REB1 (DNA-binding protein REB1) in Saccharomyces cerevisiae [P21538]

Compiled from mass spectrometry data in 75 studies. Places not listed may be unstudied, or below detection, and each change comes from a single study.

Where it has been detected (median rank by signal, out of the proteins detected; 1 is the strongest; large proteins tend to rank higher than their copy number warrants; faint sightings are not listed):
- colonies | rank 730 of 2500 (1 study)
- meiotic cells | rank 800 of 2600 (1 study)
- cultured cells | rank 1200 of 3300 (68 studies, middle half 850 to 1400)

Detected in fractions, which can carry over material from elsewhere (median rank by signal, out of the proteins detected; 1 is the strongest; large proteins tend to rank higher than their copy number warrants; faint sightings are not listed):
- cultured cells, chromatin | rank 380 of 4300 (2 studies, 240 to 520)
- cultured cells, nucleus | rank 560 of 3300 (1 study)
- cultured cells, soluble fraction | rank 640 of 2700 (1 study)
- cultured cells, 1,000 g pellet | rank 1100 of 3900 (1 study)

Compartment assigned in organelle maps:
- nucleus | yeast cells

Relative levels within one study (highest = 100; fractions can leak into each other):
- fractions of cultured cells: whole 100, crude membranes 26, ER membranes, Rtn1 immunoisolation 20, carbonate-washed membranes 9
- fractions of cultured cells: 1,000 g pellet 100, 3,000 g pellet 85, 6,000 g pellet 69, 12,000 g pellet 51, down to 78,000 g pellet 35

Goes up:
- ups1Δ vs wild type — Saccharomyces cerevisiae cells grown in synthetic complete glucose medium — 1.8× (n=4)
- 42 °C for 60 min vs 25 °C, Hsf1-depleted Msn2/4-deleted cells — Saccharomyces cerevisiae cells — 3.4× (n=3)

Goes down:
- Zeocin vs untreated, in wild-type cells — chromatin fraction of alpha-factor G1-arrested Saccharomyces cerevisiae cells — 2.5× (n=3)

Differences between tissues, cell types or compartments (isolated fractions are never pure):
- pellet vs supernatant fraction, unstressed — high-speed sedimentation fractions of cross-linked lysate of Saccharomyces cerevisiae cells expressing Myc-tagged Tpk3 — 1.9× higher (n=3)
- Elo3-isolated ER membranes vs whole cell lysate — Saccharomyces cerevisiae cells expressing Elo3 bait grown in SCD complete medium — 7.2× lower (n=3)
- Rtn1-isolated ER membranes vs whole cell lysate — Saccharomyces cerevisiae cells expressing Rtn1 bait grown in SCD complete medium — 7× lower (n=3)

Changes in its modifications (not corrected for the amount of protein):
- S355 phosphorylation (P21538): rim15 deletion vs wild type, both treated with rapamycin for 1 h — Saccharomyces cerevisiae cells grown in synthetic dextrose complete medium — 2× higher (n=3)
- S355 phosphorylation (P21538): starvation vs exponential growth — Saccharomyces cerevisiae BY4741 cells — 2.3× lower (n=2)
- S357 phosphorylation (P21538): starvation vs exponential growth — Saccharomyces cerevisiae BY4741 cells — 4.3× higher (n=2)
- S364 phosphorylation (P21538): nitrogen starvation vs exponential growth, wild type — Saccharomyces cerevisiae wild-type cells grown in synthetic dextrose complete medium — 1.6× higher (n=6)
- S364 phosphorylation (P21538): starvation vs exponential growth — Saccharomyces cerevisiae BY4741 cells — 13× higher (n=2)
- S383 phosphorylation (P21538): nitrogen starvation vs exponential growth, wild type — Saccharomyces cerevisiae wild-type cells grown in synthetic dextrose complete medium — 1.5× lower (n=6)
- S386 phosphorylation (P21538): nitrogen starvation vs exponential growth, wild type — Saccharomyces cerevisiae wild-type cells grown in synthetic dextrose complete medium — 2.3× lower (n=6)
- T277 phosphorylation (P21538): rapamycin for 1 h vs untreated, in npr1 deletion cells — Saccharomyces cerevisiae cells grown in synthetic dextrose complete medium — 1.5× higher (n=3)